acl-5 – PlsC domain-containing protein, Caenorhabditis elegans

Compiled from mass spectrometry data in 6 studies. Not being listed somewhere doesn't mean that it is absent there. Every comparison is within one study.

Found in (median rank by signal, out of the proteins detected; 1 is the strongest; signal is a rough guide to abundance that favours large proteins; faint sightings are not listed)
- whole animal [#3100 of 6000 (1 study)]
- young adult [#3100 of 5200 (2 studies, 3000 to 3200)]
- whole organism [#3200 of 5300 (1 study)]

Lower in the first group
- UV-B (60 mJ/cm2, 6 h) vs mock treatment, in whole L1 larvae of Caenorhabditis elegans (wild type N2): 1.8× (n=5)
- UV-B (60 mJ/cm2, 6 h) vs mock treatment, in whole L1 larvae of Caenorhabditis elegans lin-52(n771) mutants: 2.3× (n=5)
- ufd-3 mutant vs wild type, in whole Caenorhabditis elegans worms: 1.6× (n=3)

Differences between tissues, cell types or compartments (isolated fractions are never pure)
- gonad vs intestine, tissue pooled from five worms, in Caenorhabditis elegans: quantified only in intestine, 5 worms (n=4)